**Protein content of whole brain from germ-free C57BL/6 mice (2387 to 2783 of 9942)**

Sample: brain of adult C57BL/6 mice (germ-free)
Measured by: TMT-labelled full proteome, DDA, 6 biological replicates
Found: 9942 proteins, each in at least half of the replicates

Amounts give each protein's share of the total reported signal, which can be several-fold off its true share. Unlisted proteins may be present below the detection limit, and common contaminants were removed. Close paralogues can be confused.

symbol	abundance (ppm)
Rpl38	65
Aplp1	65
Sorcs2	65
Enah	65
Pqbp1	65
Map2k6	65
Trip12	65
Cpne4	65
Kiaa1549	65
Rab3b	64
Snrnp40	64
Mtnd5	64
Usp10	64
Trappc4	64
Reps1	64
Gpr37l1	64
S100a5	64
Nasp	64
Tmsb10	64
Omp	64
Prpsap1	64
Trappc6b	64
Csnk2a2	64
Syt3	64
Gramd1b	64
Coq5	64
Appl2	64
Cbr3	64
Bag5	64
Nit2	64
Ube3c	64
Upf2	64
Nexn	64
Fryl	64
Rps13	64
Phf5a	64
Myo9a	64
Cpd	64
Lzts1	64
Esyt2	64
Dctn4	63
Lnpep	63
Nae1	63
Nedd4	63
Cnpy2	63
Rps6ka2	63
Snrpa1	63
Ppp2r5a	63
Cyld	63
Fgg	63
Iqgap2	63
Eml2	63
Prkag2	63
Abi2	63
Acss2	63
Mtus2	63
Wdr33	63
Cert1	63
Gucy1a1	63
Kcna1	63
Wbp2	63
Lama4	63
Nit1	63
Mib1	63
Shfl	63
Sema4a	63
Rtf1	62
Clvs1	62
Hbs1l	62
Herc4	62
Shc3	62
Pdk2	62
Papss1	62
Pygl	62
Sar1b	62
Fat1	62
Rbbp6	62
Chid1	62
Hnrnpll	62
Mtmr9	62
Sema7a	62
Rasa1	62
Chd3	62
Aqp4	62
Nudt10	62
Prkra	62
Ddx21	62
Clptm1	62
Cdh2	62
Tiam2	62
Wasf3	62
Dcaf7	62
Acss1	62
Sap18	62
Paip1	62
Zc3h15	61
Mia2	61
Celsr2	61
Cdh10	61
Dnajb4	61
Rpl10	61
Gfpt1	61
Arvcf	61
Actbl2	61
Metap2	61
Psph	61
Slc9a7	61
Phpt1	61
Aatk	61
Rcn1	61
Ca4	61
Sorl1	61
Bcap29	61
Stoml2	61
Cmpk1	61
Wdfy1	61
Fis1	61
Pick1	61
Plxna2	61
Gabrg2	61
Fkbp5	61
Magi3	61
Gna11	60
Alyref	60
Col1a1	60
Jakmip1	60
Armc8	60
Ipo4	60
Numb	60
Cpsf1	60
Jup	60
Lcp1	60
Pcdh7	60
Ndrg4	60
Fn1	60
Arih1	60
Mtmr2	60
Rin1	60
Seh1l	60
Mta1	60
Cep76	60
Itm2b	60
Rbm3	60
Gnb4	60
Sf1	60
Rapgef1	60
Ppp2r2d	60
Ctps1	60
Mettl26	60
Synpr	60
Bcl2l13	60
Sult4a1	60
Oscp1	60
Mtss2	60
Wdr11	60
Elp3	60
Gpc4	59
Uchl3	59
Ptpmt1	59
Ccdc47	59
Rab24	59
Vps33a	59
Eloc	59
Abl2	59
Itgb1	59
Stxbp6	59
Srgap1	59
Ankrd17	59
Rpl21	59
Rsu1	59
Dctn6	59
Dpp7	59
Prune1	59
Lzts3	59
Lin7b	59
Dock11	59
Gopc	59
Dnaja3	59
Phka1	59
Fahd2a	59
Habp4	59
Rnf20	59
Cc2d1b	59
Adcy1	59
Cav1	59
Anpep	59
Acaa1a	59
Pdxdc1	59
Otud7b	59
Prpf31	59
Rbm12	59
Gjc3	59
Flad1	59
Larp6	59
Pcyox1	58
Tmpo	58
Map1lc3a	58
Strip1	58
Ube2k	58
Atrn	58
Prmt5	58
Elp2	58
Ipo9	58
Ccdc22	58
Ndufaf2	58
Luc7l	58
Slirp	58
Arl8b	58
Osbpl2	58
Ftl1	58
Rpn2	58
Srsf7	58
Prkaa1	58
Hpcal4	58
Scfd1	58
Mtmr7	58
Mark3	58
Rictor	58
Srpra	58
Astn2	58
Slc20a2	58
Lzic	58
Phf3	58
Gdpd1	58
Lgals1	58
Tbc1d9b	58
Cdk16	57
Fnbp1l	57
Cyb5r1	57
Evl	57
Fbxo2	57
Bcar1	57
Ylpm1	57
Jmy	57
Lyst	57
Irgq	57
Irf2bpl	57
Akap10	57
Tsc22d1	57
Tbca	57
Hdac2	57
Cpne1	57
Ephx2	57
Jak1	57
Fyn	57
Fam177a1	57
Wbp11	57
Sez6l2	57
Mtrex	57
Smpd3	57
Tpd52l2	57
Fkbp3	57
Carhsp1	57
Emc2	57
Calu	57
Limk1	57
Sv2c	57
Anxa3	57
Hpx	57
Stt3a	57
Rbfox3	57
Hapln2	56
Jcad	56
Vps26a	56
Tbc1d15	56
Unc13c	56
Kndc1	56
Actr1b	56
Gng2	56
S100a1	56
Apool	56
Osbpl8	56
Pla2g7	56
Aspscr1	56
Aplp2	56
Acads	56
Supv3l1	56
Pdlim5	56
Rpl36	56
Ndufv3	56
Stat1	56
Vps41	56
Ethe1	56
Smap1	56
Gbe1	56
Rgs7bp	56
Pgbd5	56
Cstb	56
Mms19	56
Prxl2b	56
Zkscan16	56
Clcn3	56
Bax	56
Acsl4	56
Smg1	56
Q8C3W1	56
Vps36	56
Hecw1	56
Crip2	55
Vps33b	55
Naga	55
Tubg1	55
Kng1	55
Slc4a1	55
Mboat7	55
Csnk1g3	55
GOLGA7B	55
Adar	55
Abcd2	55
Acy1	55
Edc4	55
Chchd4	55
Parp1	55
Rab11fip2	55
Pik3cb	55
Dennd5b	55
Aftph	55
Pfdn6	55
Svop	55
Rab4b	55
Eif3f	55
Armc6	55
Arpp19	55
Spast	55
Bag3	55
Ptpn9	55
Ace	55
Scaper	55
Tmcc2	55
Fam120c	55
Ttyh3	55
Ildr2	55
Uvrag	55
Rab8b	54
Arhgap12	54
Pcdh10	54
Tm9sf2	54
H1f10	54
Aprt	54
Alad	54
Tra2b	54
Naa35	54
Rpl17	54
Ksr2	54
Mpst	54
Insr	54
Lin7c	54
Pitpnb	54
Rabgap1l	54
Abcf3	54
Entpd2	54
Ankrd34a	54
Eif2a	54
Ncln	54
Hdac5	54
Rtkn	54
Aspa	54
Arfip2	54
Acan	54
Adprs	54
Vps16	54
Sort1	54
Stau2	54
Slc4a7	54
Echdc1	54
Pdpk1	54
Arid1a	54
Erbin	54
Frrs1l	54
Nrdc	54
Eif3e	53
Olfm2	53
Slc43a2	53
Washc4	53
Tamm41	53
Mrpl2	53
Safb2	53
mt-Nd2	53
Ap2s1	53
Tmem132b	53
Tars2	53
Ttc3	53
Rbm15	53
Adgrb1	53
Lrrc40	53
Sin3a	53
Map9	53
Ik	53
Rufy1	53
Macrod2	53
Sf3a3	53
Nup214	53
R3hdm2	52
Cbr4	52
Stk38l	52
Agpat5	52
Cdk17	52